Title: CLEC3B – C-type lectin domain family 3 member B, Macaca mulatta

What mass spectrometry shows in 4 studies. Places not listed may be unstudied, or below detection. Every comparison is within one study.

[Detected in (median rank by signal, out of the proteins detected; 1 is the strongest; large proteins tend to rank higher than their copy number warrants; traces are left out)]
- cerebrospinal fluid — rank 48 of 750 (1 study)
- skin of back — rank 150 of 5300 (1 study)
- carotid artery — rank 170 of 4500 (1 study)
- aortic arch — rank 200 of 4800 (1 study)
- femoral artery — rank 210 of 3500 (1 study)
- facial skin — rank 220 of 3400 (1 study)
- femoral vein — rank 240 of 3300 (1 study)
- uterus — rank 460 of 4800 (1 study)
- seminal plasma — rank 300 of 1600 (1 study)
- ovary — rank 630 of 4400 (1 study)
- thyroid gland — rank 740 of 5000 (1 study)
- cecum — rank 1000 of 6500 (1 study)
- lung — rank 1100 of 6200 (1 study)
- adrenal gland — rank 1100 of 7100 (1 study)
- thymus — rank 1200 of 6800 (1 study)
- stomach — rank 1300 of 6600 (1 study)
- kidney — rank 1500 of 5900 (1 study)
- ileocecum — rank 1400 of 5300 (1 study)
- fallopian tube — rank 1700 of 6400 (1 study)
- spleen — rank 1800 of 6400 (1 study)
- duodenum — rank 1900 of 5900 (1 study)
- liver — rank 1900 of 4900 (1 study)
- heart — rank 1600 of 3300 (1 study)
- pituitary gland — rank 3400 of 7200 (1 study)
- pancreas — rank 3200 of 5300 (1 study)
- hippocampus — rank 3900 of 5800 (1 study)

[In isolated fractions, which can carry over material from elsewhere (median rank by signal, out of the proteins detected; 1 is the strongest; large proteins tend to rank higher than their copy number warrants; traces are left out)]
- amniotic fluid, depleted of abundant proteins — rank 210 of 1300 (1 study)

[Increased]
- albumin-depleted amniotic fluid from pregnant rhesus macaques | gestation day 135 vs day 85 | 1.5x (n=7)